**Proteins in the culture supernatant of glucose-grown Zymomonas mobilis expressing a Caulobacter β-glucosidase [1-307 of 1231]**

Culture medium was separated from cells by centrifugation. The cells were Zymomonas mobilis ZM4 carrying a plasmid-borne GH3 β-glucosidase from Caulobacter crescentus, grown in rich glucose medium without adaptation. The aim was to see which proteins end up outside the cells, including those released by secretion, outer membrane shedding or cell breakage.

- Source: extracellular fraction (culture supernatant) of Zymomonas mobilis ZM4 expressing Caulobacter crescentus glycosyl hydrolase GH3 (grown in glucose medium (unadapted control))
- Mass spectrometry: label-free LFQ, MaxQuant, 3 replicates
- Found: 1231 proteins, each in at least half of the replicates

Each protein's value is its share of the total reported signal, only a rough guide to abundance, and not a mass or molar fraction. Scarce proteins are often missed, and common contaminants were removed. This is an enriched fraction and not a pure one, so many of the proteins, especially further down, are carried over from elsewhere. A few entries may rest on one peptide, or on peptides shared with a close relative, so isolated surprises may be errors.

| rank | gene or accession | description | share (%) |
| --- | --- | --- | --- |
| 1 | pdc | Pyruvate decarboxylase | 3.5 |
| 2 | gfo | Glucose--fructose oxidoreductase | 3.4 |
| 3 | ZMO1776 | Aminopeptidase | 3 |
| 4 | ZMO0152 | Pyruvate kinase | 2.9 |
| 5 | tuf | Elongation factor Tu | 2.7 |
| 6 | ZMO1109 | Tetratricopeptide repeat protein | 2.5 |
| 7 | gap | Glyceraldehyde-3-phosphate dehydrogenase | 2.3 |
| 8 | eno | Enolase | 2.2 |
| 9 | groEL | Chaperonin GroEL | 2.2 |
| 10 | gnl | Gluconolactonase | 2.1 |
| 11 | ZMO0722 | Endothelin-converting enzyme 1 | 1.9 |
| 12 | pgk | Phosphoglycerate kinase | 1.6 |
| 13 | edd | Phosphogluconate dehydratase | 1.5 |
| 14 | adhB | Alcohol dehydrogenase 2 | 1.4 |
| 15 | gpmA | 2,3-bisphosphoglycerate-dependent phosphoglycerate mutase | 1.3 |
| 16 | ZMO1779 | Antibiotic biosynthesis monooxygenase | 1.3 |
| 17 | ZMO0611 | Flagellar hook protein FlgE | 1.3 |
| 18 | dnaK | Chaperone protein DnaK | 1.2 |
| 19 | ZMO0612 | Basal-body rod modification protein FlgD | 1.2 |
| 20 | zwf | Glucose-6-phosphate 1-dehydrogenase | 1.1 |
| 21 | rplL | Large ribosomal subunit protein bL12 | 1.1 |
| 22 | ZMO1354 | OmpA/MotB domain protein | 1 |
| 23 | ZMO0694 | YfdX protein | 0.97 |
| 24 | ZMO1147 | Outer membrane chaperone Skp (OmpH) | 0.9 |
| 25 | ZMO0994 | Late embryogenesis abundant protein | 0.9 |
| 26 | atpD | ATP synthase subunit beta | 0.81 |
| 27 | ZMO1034 | Calcium-binding EF-hand-containing protein | 0.8 |
| 28 | ZMO0876 | Hopanoid biosynthesis associated membrane protein HpnM | 0.66 |
| 29 | frk | Fructokinase | 0.64 |
| 30 | sacB | Levansucrase | 0.64 |
| 31 | glk | Glucokinase | 0.62 |
| 32 | valS | Valine--tRNA ligase | 0.59 |
| 33 | ilvC | Ketol-acid reductoisomerase (NADP(+)) | 0.59 |
| 34 | ZMO0609 | Flagellar basal-body rod protein FlgG | 0.58 |
| 35 | pgi | Glucose-6-phosphate isomerase | 0.57 |
| 36 | ZMO0613 | Flagellar basal-body rod protein FlgC | 0.55 |
| 37 | ZMO1798 | 30S ribosomal protein S1 | 0.54 |
| 38 | ZMO0610 | Flagellar basal-body rod protein FlgF | 0.52 |
| 39 | fusA | Elongation factor G | 0.51 |
| 40 | eda | 2-dehydro-3-deoxy-phosphogluconate aldolase | 0.51 |
| 41 | atpA | ATP synthase subunit alpha | 0.5 |
| 42 | ZMO0629 | Flagellin | 0.47 |
| 43 | ZMO0270 | Uncharacterized protein | 0.44 |
| 44 | rplI | Large ribosomal subunit protein bL9 | 0.43 |
| 45 | rpsB | Small ribosomal subunit protein uS2 | 0.42 |
| 46 | rplA | Large ribosomal subunit protein uL1 | 0.4 |
| 47 | rplD | Large ribosomal subunit protein uL4 | 0.39 |
| 48 | groES | Co-chaperonin GroES | 0.39 |
| 49 | hisD | Histidinol dehydrogenase | 0.39 |
| 50 | ZMO0606 | Flagellar protein FlgJ N-terminal domain-containing protein | 0.38 |
| 51 | rplC | Large ribosomal subunit protein uL3 | 0.36 |
| 52 | tig | Trigger factor | 0.36 |
| 53 | ZMO0166 |  | 0.35 |
| 54 | ZMO0279 | Cold-shock DNA-binding domain protein | 0.35 |
| 55 | tolB | Tol-Pal system protein TolB | 0.34 |
| 56 | ZMO0335 | ATPase MipZ | 0.34 |
| 57 | rplY | Large ribosomal subunit protein bL25 | 0.34 |
| 58 | rpsP | Small ribosomal subunit protein bS16 | 0.33 |
| 59 | rplE | Large ribosomal subunit protein uL5 | 0.33 |
| 60 | ZMO0639 | Uncharacterized protein | 0.33 |
| 61 | rpsD | Small ribosomal subunit protein uS4 | 0.33 |
| 62 | ZMO1424 |  | 0.32 |
| 63 | rplF | Large ribosomal subunit protein uL6 | 0.32 |
| 64 | ZMO1422 | Peptidase M16 domain protein | 0.32 |
| 65 | rpsE | Small ribosomal subunit protein uS5 | 0.31 |
| 66 | ZMO0905 | Periplasmic glucan biosynthesis protein MdoG | 0.3 |
| 67 | rplB | Large ribosomal subunit protein uL2 | 0.29 |
| 68 | ZMO0883 |  | 0.29 |
| 69 | ZMO0342 | Aminotransferase | 0.29 |
| 70 | ZMO1000 |  | 0.28 |
| 71 | adhA | Alcohol dehydrogenase 1 | 0.27 |
| 72 | rplJ | Large ribosomal subunit protein uL10 | 0.27 |
| 73 | ZMO1451 | Purine nucleoside permease | 0.27 |
| 74 | ZMO0020 | LUD domain-containing protein | 0.25 |
| 75 | ZMO0614 | Flagellar basal body rod protein FlgB | 0.25 |
| 76 | rpsH | Small ribosomal subunit protein uS8 | 0.25 |
| 77 | ZMO0912 | DUF885 domain-containing protein | 0.24 |
| 78 | ZMO1019 | Deoxyhypusine synthase-like protein | 0.24 |
| 79 | ZMO0234 | Probable periplasmic serine endoprotease DegP-like | 0.24 |
| 80 | ZMO0286 | 26 kDa periplasmic immunogenic protein | 0.24 |
| 81 | pnp | Polyribonucleotide nucleotidyltransferase | 0.24 |
| 82 | ZMO1107 | Transcriptional regulator, AsnC family | 0.24 |
| 83 | ZMO0035 | Ankyrin | 0.23 |
| 84 | ZMO0687 | Thiamine pyrophosphate protein TPP binding domain protein | 0.23 |
| 85 | rpsC | Small ribosomal subunit protein uS3 | 0.23 |
| 86 | rpoB | DNA-directed RNA polymerase subunit beta | 0.22 |
| 87 | ZMO0666 | DUF1318 domain-containing protein | 0.22 |
| 88 | ZMO1478 |  | 0.22 |
| 89 | rpsF | Small ribosomal subunit protein bS6 | 0.22 |
| 90 | ZMO1657 | Tol-pal system protein YbgF | 0.22 |
| 91 | ZMO1251 | DUF3617 family protein | 0.22 |
| 92 | ZMO1612 | Toluene tolerance family protein | 0.21 |
| 93 | ZMO1891 | Threonine synthase | 0.21 |
| 94 | rpsG | Small ribosomal subunit protein uS7 | 0.21 |
| 95 | ZMO1351 | Carboxymethylenebutenolidase | 0.21 |
| 96 | ZMO0889 | Aldose 1-epimerase | 0.21 |
| 97 | rpoC | DNA-directed RNA polymerase subunit beta' | 0.21 |
| 98 | ZMO1312 | Parvulin-like PPIase | 0.21 |
| 99 | ZMO1671 | Uncharacterized protein | 0.2 |
| 100 | ZMO0244 | Histone family protein DNA-binding protein | 0.2 |
| 101 | ZMO2002 |  | 0.2 |
| 102 | ZMO0886 | DUF192 domain-containing protein | 0.2 |
| 103 | glyA | Serine hydroxymethyltransferase | 0.2 |
| 104 | ZMO1712 | Peptidyl-prolyl cis-trans isomerase | 0.19 |
| 105 | tsf | Elongation factor Ts | 0.19 |
| 106 | ZMO0264 | Aspartyl protease | 0.19 |
| 107 | rplK | Large ribosomal subunit protein uL11 | 0.18 |
| 108 | gatA | Glutamyl-tRNA(Gln) amidotransferase subunit A | 0.18 |
| 109 | ZMO0435 | 17 kDa surface antigen | 0.18 |
| 110 | ZMO0619 | Flagella basal body P-ring formation protein FlgA | 0.18 |
| 111 | rplX | Large ribosomal subunit protein uL24 | 0.18 |
| 112 | ZMO1392 | DUF2141 domain-containing protein | 0.18 |
| 113 | ZMO1047 | Phosphate-binding protein PstS | 0.17 |
| 114 | ZMO0884 |  | 0.17 |
| 115 | ZMO1334 | YceI family protein | 0.17 |
| 116 | ZMO1407 |  | 0.17 |
| 117 | ZMO0267 | Aspartyl protease | 0.17 |
| 118 | ZMO1137 | Phosphoserine phosphatase | 0.17 |
| 119 | leuS | Leucine--tRNA ligase | 0.16 |
| 120 | rplV | Large ribosomal subunit protein uL22 | 0.16 |
| 121 | ZMO1491 | Outer membrane protein beta-barrel domain-containing protein | 0.16 |
| 122 | ZMO1694 | TonB-dependent receptor | 0.15 |
| 123 | rplR | Large ribosomal subunit protein uL18 | 0.15 |
| 124 | rpsM | Small ribosomal subunit protein uS13 | 0.15 |
| 125 | ileS | Isoleucine--tRNA ligase | 0.15 |
| 126 | ZMO2004 |  | 0.15 |
| 127 | ZMO0853 | Peptidyl-prolyl cis-trans isomerase | 0.15 |
| 128 | acpP | Acyl carrier protein | 0.15 |
| 129 | ZMO0252 | Major intrinsic protein | 0.15 |
| 130 | ZMO0399 | Peptidase S74 domain-containing protein | 0.14 |
| 131 | rpsQ | Small ribosomal subunit protein uS17 | 0.14 |
| 132 | ZMO1721 | Glyoxalase/bleomycin resistance protein/dioxygenase | 0.14 |
| 133 | ZMO0247 | Heat shock protein HslVU, ATPase subunit HslU | 0.14 |
| 134 | ZMO2003 |  | 0.14 |
| 135 | ZMO0763 | Tetratricopeptide domain protein | 0.14 |
| 136 | argG | Argininosuccinate synthase | 0.14 |
| 137 | ZMO0585 |  | 0.13 |
| 138 | ZMO1086 | Glucanase | 0.13 |
| 139 | ZMO0719 | Lytic transglycosylase catalytic | 0.13 |
| 140 | ZMO1701 | Outer membrane lipoprotein carrier protein LolA | 0.13 |
| 141 | infB | Translation initiation factor IF-2 | 0.13 |
| 142 | ahcY | Adenosylhomocysteinase | 0.13 |
| 143 | metK | S-adenosylmethionine synthase | 0.13 |
| 144 | ZMO0339 | Phosphomannomutase | 0.13 |
| 145 | ZMO0263 | Aspartyl protease | 0.12 |
| 146 | gatB | Aspartyl/glutamyl-tRNA(Asn/Gln) amidotransferase subunit B | 0.12 |
| 147 | purA | Adenylosuccinate synthetase | 0.12 |
| 148 | rplO | Large ribosomal subunit protein uL15 | 0.12 |
| 149 | ZMO1653 | Aspartokinase | 0.12 |
| 150 | ZMO0493 | Glutamine synthetase | 0.12 |
| 151 | ZMO0309 | Uncharacterized oxidoreductase YghA | 0.12 |
| 152 | serS | Serine--tRNA ligase | 0.12 |
| 153 | ZMO1184 | Electron transfer flavoprotein-ubiquinone oxidoreductase | 0.12 |
| 154 | ZMO1764 | ErfK/YbiS/YcfS/YnhG family protein | 0.12 |
| 155 | ZMO0027 |  | 0.12 |
| 156 | pdxH | Pyridoxine/pyridoxamine 5'-phosphate oxidase | 0.12 |
| 157 | rplP | Large ribosomal subunit protein uL16 | 0.11 |
| 158 | rplS | Large ribosomal subunit protein bL19 | 0.11 |
| 159 | rplN | Large ribosomal subunit protein uL14 | 0.11 |
| 160 | frr | Ribosome-recycling factor | 0.11 |
| 161 | ZMO1780 | Antibiotic biosynthesis monooxygenase | 0.11 |
| 162 | ZMO1388 | Glutathione hydrolase proenzyme | 0.11 |
| 163 | ZMO1113 | FAD-dependent pyridine nucleotide-disulfide oxidoreductase | 0.11 |
| 164 | rplW | Large ribosomal subunit protein uL23 | 0.11 |
| 165 | pheT | Phenylalanine--tRNA ligase beta subunit | 0.11 |
| 166 | ZMO1732 | Alkyl hydroperoxide reductase C | 0.11 |
| 167 | ZMO0556 |  | 0.11 |
| 168 | ZMO0843 |  | 0.11 |
| 169 | ZMO1718 | Uncharacterized protein | 0.11 |
| 170 | ZMO0148 | DUF2141 domain-containing protein | 0.11 |
| 171 | ZMO1471 |  | 0.11 |
| 172 | ZMO0604 | Flagellin domain protein | 0.11 |
| 173 | sacC | Extracellular sucrase | 0.11 |
| 174 | ZMO1919 | Thiol-disulfide isomerase | 0.1 |
| 175 | dapD | 2,3,4,5-tetrahydropyridine-2,6-dicarboxylate N-succinyltransferase | 0.099 |
| 176 | clpX | ATP-dependent Clp protease ATP-binding subunit ClpX | 0.099 |
| 177 | ZMO0265 | Uncharacterized protein | 0.098 |
| 178 | rpoA | DNA-directed RNA polymerase subunit alpha | 0.097 |
| 179 | ZMO0716 | Polyphosphate kinase-2-related domain-containing protein | 0.097 |
| 180 | rpmB | Large ribosomal subunit protein bL28 | 0.097 |
| 181 | ZMO0855 | Polyprenyl synthetase | 0.097 |
| 182 | ZMO1087 | Lytic murein transglycosylase | 0.097 |
| 183 | ZMO0961 | Cytochrome c class I | 0.096 |
| 184 | ZMO0408 |  | 0.095 |
| 185 | rpsO | Small ribosomal subunit protein uS15 | 0.094 |
| 186 | ZMO0276 | OstA family protein | 0.094 |
| 187 | ZMO1519 |  | 0.093 |
| 188 | ZMO0676 |  | 0.092 |
| 189 | purL | Phosphoribosylformylglycinamidine synthase subunit PurL | 0.09 |
| 190 | ZMO0746 | SH3-like domain-containing protein | 0.09 |
| 191 | ZMO0187 | Phospho-2-dehydro-3-deoxyheptonate aldolase | 0.089 |
| 192 | ZMO1996 |  | 0.089 |
| 193 | ZMO0724 |  | 0.089 |
| 194 | ZMO1136 | Cytochrome-c peroxidase | 0.089 |
| 195 | ZMO1692 | Enoyl-[acyl-carrier-protein] reductase [NADH] | 0.088 |
| 196 | ZMO1604 | Phosphodiesterase I | 0.087 |
| 197 | guaA | GMP synthase [glutamine-hydrolyzing] | 0.086 |
| 198 | ZMO1682 | Aminotransferase | 0.086 |
| 199 | ZMO1771 | Iron-containing alcohol dehydrogenase | 0.085 |
| 200 | atpG | ATP synthase gamma chain | 0.085 |
| 201 | leuB | 3-isopropylmalate dehydrogenase | 0.084 |
| 202 | ZMO1167 | Peptidase S15 | 0.083 |
| 203 | aroB | 3-dehydroquinate synthase | 0.083 |
| 204 | ZMO1321 |  | 0.083 |
| 205 | gltX2 | Glutamate--tRNA ligase 2 | 0.081 |
| 206 | rpsK | Small ribosomal subunit protein uS11 | 0.081 |
| 207 | ZMO1655 | Antioxidant, AhpC/TSA family protein | 0.079 |
| 208 | ZMO0031 | TonB-dependent receptor | 0.079 |
| 209 | rpmE | Large ribosomal subunit protein bL31 | 0.079 |
| 210 | ZMO1877 | Glutamine cyclotransferase | 0.079 |
| 211 | ZMO1089 | serine-type D-Ala-D-Ala carboxypeptidase | 0.078 |
| 212 | ZMO0740 | CsbD family protein | 0.078 |
| 213 | ZMO1967 | beta-lactamase | 0.078 |
| 214 | ZMO1347 | Aromatic amino acid beta-eliminating lyase/threonine aldolase | 0.077 |
| 215 | ZMO1757 | Gluconokinase | 0.077 |
| 216 | ZMO0913 | Branched-chain-amino-acid aminotransferase | 0.076 |
| 217 | aspS | Aspartate--tRNA(Asp/Asn) ligase | 0.076 |
| 218 | ZMO1488 |  | 0.076 |
| 219 | ZMO0269 | Uncharacterized protein | 0.076 |
| 220 | ZMO1410 | Bacterioferritin | 0.075 |
| 221 | rplQ | Large ribosomal subunit protein bL17 | 0.075 |
| 222 | ZMO0467 | Parvulin-like PPIase | 0.074 |
| 223 | ZMO0921 | Uncharacterized protein | 0.072 |
| 224 | ZMO0847 | Carbohydrate-selective porin OprB | 0.071 |
| 225 | ZMO1738 | Two component transcriptional regulator, LytTR family | 0.071 |
| 226 | ZMO1496 |  | 0.07 |
| 227 | ZMO1507 |  | 0.07 |
| 228 | ZMO0655 | adenosine deaminase | 0.069 |
| 229 | ZMO1686 | tRNA synthetase class II (G H P and S) | 0.068 |
| 230 | hisC | Histidinol-phosphate aminotransferase | 0.068 |
| 231 | rpmC | Large ribosomal subunit protein uL29 | 0.068 |
| 232 | proS | Proline--tRNA ligase | 0.067 |
| 233 | ZMO1423 | Peptidase M16 domain protein | 0.066 |
| 234 | ZMO2041 |  | 0.066 |
| 235 | ZMO0383 | Uncharacterized protein | 0.065 |
| 236 | cysJ | Sulfite reductase [NADPH] flavoprotein alpha-component | 0.064 |
| 237 | ZMO1892 | Lipoprotein | 0.064 |
| 238 | ZMO0837 |  | 0.064 |
| 239 | ZMO0693 | OsmC family protein | 0.064 |
| 240 | clpP | ATP-dependent Clp protease proteolytic subunit | 0.063 |
| 241 | lepA | Elongation factor 4 | 0.063 |
| 242 | ZMO1767 | UTP--glucose-1-phosphate uridylyltransferase | 0.063 |
| 243 | ZMO1760 | Extracellular ligand-binding receptor | 0.062 |
| 244 | greA | Transcription elongation factor GreA | 0.062 |
| 245 | rpsT | Small ribosomal subunit protein bS20 | 0.062 |
| 246 | cysI | Sulfite reductase [NADPH] hemoprotein beta-component | 0.062 |
| 247 | ZMO0452 | Pyrrolo-quinoline quinone | 0.061 |
| 248 | ZMO1270 | 8-amino-7-oxononanoate synthase | 0.06 |
| 249 | ZMO1278 | 3-oxoacyl-[acyl-carrier-protein] synthase 2 | 0.059 |
| 250 | ZMO0970 | Purine nucleoside permease | 0.058 |
| 251 | ZMO0387 | Phage major head protein | 0.058 |
| 252 | ZMO1912 |  | 0.058 |
| 253 | ilvD | Dihydroxy-acid dehydratase | 0.058 |
| 254 | ZMO1955 | malate dehydrogenase (oxaloacetate-decarboxylating) | 0.057 |
| 255 | ZMO1345 | Aminopeptidase N | 0.056 |
| 256 | ZMO0278 | 3'-5' exonuclease | 0.056 |
| 257 | trpA | Tryptophan synthase alpha chain | 0.056 |
| 258 | ZMO1060 | Superoxide dismutase | 0.056 |
| 259 | ZMO1490 | Outer membrane protein beta-barrel domain-containing protein | 0.056 |
| 260 | ZMO1309 |  | 0.056 |
| 261 | ZMO1763 | Uncharacterized protein | 0.055 |
| 262 | ZMO0483 | Homoserine dehydrogenase | 0.055 |
| 263 | ZMO1976 | Secreted protein | 0.054 |
| 264 | ZMO0753 | Glutaredoxin | 0.054 |
| 265 | grpE | Protein GrpE | 0.054 |
| 266 | ZMO0621 | Negative regulator of flagellin synthesis | 0.053 |
| 267 | ZMO1408 | Peptidase S9B dipeptidylpeptidase IV domain protein | 0.053 |
| 268 | ZMO0794 | Prolyl oligopeptidase | 0.053 |
| 269 | ZMO0668 | ATP synthase F(0) sector subunit c | 0.052 |
| 270 | adk | Adenylate kinase | 0.052 |
| 271 | ZMO0251 | Endoribonuclease L-PSP | 0.052 |
| 272 | ZMO1092 |  | 0.052 |
| 273 | ZMO0976 | Mutant aldo/keto reductase | 0.052 |
| 274 | ZMO0945 | Aldose 1-epimerase | 0.052 |
| 275 | ZMO0735 | Biotin carboxylase | 0.052 |
| 276 | fhs | Formate--tetrahydrofolate ligase | 0.052 |
| 277 | ZMO0878 |  | 0.051 |
| 278 | ZMO1667 | Carboxyl-terminal protease | 0.05 |
| 279 | ZMO0220 | Ferredoxin | 0.05 |
| 280 | ZMO1222 | 3-oxoacyl-[acyl-carrier-protein] reductase | 0.05 |
| 281 | ZMO0709 |  | 0.049 |
| 282 | ZMO0787 | Glucose-methanol-choline oxidoreductase | 0.049 |
| 283 | argH | Argininosuccinate lyase | 0.049 |
| 284 | thiG | Thiazole synthase | 0.048 |
| 285 | atpH | ATP synthase subunit delta | 0.048 |
| 286 | ZMO1609 | Uncharacterized protein | 0.048 |
| 287 | surE | 5'-nucleotidase SurE | 0.047 |
| 288 | phoD | Alkaline phosphatase PhoD | 0.047 |
| 289 | ZMO1068 | Preprotein translocase subunit SecD | 0.047 |
| 290 | ZMO1183 | TPR repeat-containing protein | 0.047 |
| 291 | pyrH | Uridylate kinase | 0.047 |
| 292 | ZMO0543 | Aconitate hydratase A | 0.046 |
| 293 | rpmD | Large ribosomal subunit protein uL30 | 0.046 |
| 294 | ZMO1248 | DUF3617 family protein | 0.046 |
| 295 | ZMO1879 | Delta-aminolevulinic acid dehydratase | 0.046 |
| 296 | ZMO0973 | Hopanoid biosynthesis associated radical SAM protein HpnJ | 0.046 |
| 297 | ZMO1870 | Probable nicotinate-nucleotide pyrophosphorylase [carboxylating] | 0.045 |
| 298 | argJ | Arginine biosynthesis bifunctional protein ArgJ | 0.045 |
| 299 | rpmG | Large ribosomal subunit protein bL33 | 0.045 |
| 300 | ZMO0131 | Metallophosphoesterase | 0.044 |
| 301 | ZMOp39x018 |  | 0.044 |
| 302 | dxr | 1-deoxy-D-xylulose 5-phosphate reductoisomerase | 0.044 |
| 303 | rpsR | Small ribosomal subunit protein bS18 | 0.044 |
| 304 | ZMO1306 | Hemolysin A | 0.044 |
| 305 | ZMO1710 | Signal peptidase I | 0.044 |
| 306 | alaS | Alanine--tRNA ligase | 0.043 |
| 307 | ZMO0145 | Peptidase M28 | 0.043 |

Most of the abundant proteins are cytoplasmic enzymes such as pyruvate decarboxylase, pyruvate kinase and elongation factor Tu, which indicates that much of the supernatant protein comes from lysed cells or carried-over material and not from secretion. Components of the flagellar hook and rod (FlgE, FlgD, FlgG, FlgC, FlgF) and flagellin are also prominent, consistent with shed flagella. Levansucrase, a naturally secreted enzyme, is present even on glucose.